== Arabidopsis thaliana PAP11 (Probable plastid-lipid-associated protein 11, chloroplastic) ==

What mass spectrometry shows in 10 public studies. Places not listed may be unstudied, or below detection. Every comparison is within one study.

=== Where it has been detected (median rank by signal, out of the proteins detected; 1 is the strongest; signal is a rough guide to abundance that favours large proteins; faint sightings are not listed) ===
mature pollen	no. 760 of 3700 (1 study)
whole plant	no. 1700 of 7300 (2 studies, 600 to 2700)
leaf	no. 1800 of 3700 (1 study)
shoot	no. 2500 of 5200 (2 studies, 2300 to 2700)
seedling	no. 3800 of 6300 (3 studies, 3000 to 4500)

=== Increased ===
lhy cca1 mutant vs wild type, both at 15 min twilight — rosettes of Arabidopsis thaliana Col-0 plants grown in 12 h light/12 h dark — 2.5-fold (n=4)